**L1CAM (Neural cell adhesion molecule L1) in Sus scrofa**

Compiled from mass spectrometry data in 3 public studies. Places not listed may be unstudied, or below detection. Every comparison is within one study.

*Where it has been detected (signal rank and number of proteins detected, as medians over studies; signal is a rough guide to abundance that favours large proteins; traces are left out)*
- cerebral cortex — rank 380 of 4600 (1 study)
- caudate nucleus — rank 410 of 5100 (1 study)
- cerebrospinal fluid — rank 380 of 740 (1 study)
- blood plasma — rank 520 of 1000 (1 study)
- pancreas — rank 4800 of 6900 (1 study)